## ARFGAP1 (ADP ribosylation factor GTPase activating protein 1), Chlorocebus sabaeus

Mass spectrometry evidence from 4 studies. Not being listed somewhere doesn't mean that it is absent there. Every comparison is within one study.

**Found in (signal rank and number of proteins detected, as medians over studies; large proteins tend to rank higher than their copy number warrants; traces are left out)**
Vero E6 cells (Chlorocebus sabaeus with Severe acute respiratory syndrome coronavirus 2): #2900 of 4400 (3 studies, 2900 to 4200)
COS-7 cells: #4000 of 7900 (1 study)
Vero E6 cells: #4200 of 6100 (1 study)